## Negative-ion lipids of inguinal white adipose tissue from lean male mice

The material is the whole inguinal (subcutaneous) fat pad from male mice fed standard chow. It was extracted with a methyl tert-butyl ether/methanol system and analysed by reversed-phase LC–MS in negative-ion mode. This mode detects free fatty acids, glycerophospholipids, cardiolipins and gangliosides; the stored triacylglycerols are not part of this measurement.

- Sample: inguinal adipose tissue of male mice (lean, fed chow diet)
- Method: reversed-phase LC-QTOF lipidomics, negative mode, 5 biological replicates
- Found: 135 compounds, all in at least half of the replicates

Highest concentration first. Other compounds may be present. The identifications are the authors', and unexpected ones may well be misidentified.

rank	molecule
1	FA 18:1
2	FA 18:2
3	PE 16:0_22:6
4	FA 16:1
5	PC 18:0_18:2
6	PC 16:0_18:2
7	PC 16:0_18:1
8	PC 18:0_18:1
9	PE 18:0_20:4
10	PS 18:0_18:1
11	PE 18:0_18:2
12	PC 16:0_16:0
13	PE P-16:0/20:4
14	PC 18:1_18:2
15	PE 18:0_18:1
16	PE P-18:1/18:1
17	PE P-18:0/18:1
18	FA 20:4
19	PC 16:0_16:1
20	PE 18:0_22:6
21	PS 38:4
22	PE P-16:0/22:6
23	PE 18:1_18:2
24	PE 16:0_18:2
25	PC 18:0_20:4
26	PS 40:6
27	PE P-16:0/18:1
28	PE 18:1_20:4
29	FA 20:1
30	PE P-18:0/20:4
31	PE P-18:1/20:4
32	PE 16:0_20:4
33	PS 18:0_18:2
34	CL 72:8
35	PC 18:2_18:2
36	PC 18:1_20:4
37	PE P-16:0/18:2
38	PE 16:0_18:1
39	PE P-18:0/22:6
40	PE P-16:0/22:4
41	PS 40:5
42	PC 16:1_18:2
43	PC 18:0_20:3
44	PC 16:0_18:0
45	FA 20:3
46	PE 18:2_18:2
47	PS 38:3
48	FA 17:0
49	FA 20:2
50	PE 18:0_22:4
51	CL 72:7
52	FA 22:5
53	PC 18:0_22:6
54	PE O-17:1_18:1
55	PC 18:0_20:2
56	PE 18:0_22:5
57	PC 18:2_19:0
58	PS 38:5
59	FA 22:4
60	FA 17:1
61	PE P-18:1/22:6
62	CL 70:7
63	PE 18:1_18:1
64	PC O-18:1/16:0
65	PC 17:0_18:2
66	PE 16:1_18:2
67	PS 40:7
68	CL 74:11
69	PE 18:0_20:3
70	CL 74:10
71	LPE 18:1
72	CL 70:6
73	LPE 18:0
74	CL 72:6
75	PE 16:0_16:1
76	PE P-20:0/22:6
77	PE O-18:3_22:6
78	PE 17:0_18:2
79	PS 37:2
80	PE 16:1_20:4
81	PE 19:0_20:4
82	CL 72:10
83	PE 18:2_19:0
84	PE P-20:0/18:2
85	LPI 18:0
86	FA 22:1
87	PE 16:0_18:0
88	LPE 16:0
89	FA 24:1
90	CL 70:5
91	PE 17:0_20:4
92	FA 20:5
93	PS 36:4
94	CL 74:9
95	LPE 22:6
96	CL 68:6
97	PE O-18:1_24:4
98	CL 74:8
99	LPE 18:2
100	CL 68:5
101	PG 16:0_18:2
102	PS P-18:0/18:2
103	CL 70:9
104	LPI 18:1
105	CL 76:13
106	LPE 20:0
107	LPI 20:4
108	CL 74:7
109	CL 76:12
110	LPE 22:4
111	CL 70:4
112	PS P-18:0/20:4
113	CL 72:5
114	PS P-18:0/18:1
115	CL 68:4
116	CL 72:9
117	CL 70:8
118	PG 18:2_18:2
119	LPI 16:0
120	CL 76:10
121	LPE 22:5
122	PG 18:0_18:1
123	CL 68:3
124	PG 16:1_18:1
125	LPI 20:3
126	CL 66:5
127	PG 20:4_20:4
128	CL 66:4
129	CL 74:6
130	CL 68:2
131	GM3 d18:1/18:0
132	GM3 d18:1/16:0
133	GM3 d18:1/24:0
134	GM3 d18:1/22:0
135	GM3 d18:1/24:1

Oleic and linoleic acid top the ranking, ahead of PE 16:0_22:6 and linoleate-containing PCs. Plasmalogen PEs such as PE P-16:0/20:4 rank high. GM3 gangliosides sit at the low end. Free fatty acid levels in adipose extracts can be raised by lipolysis after dissection.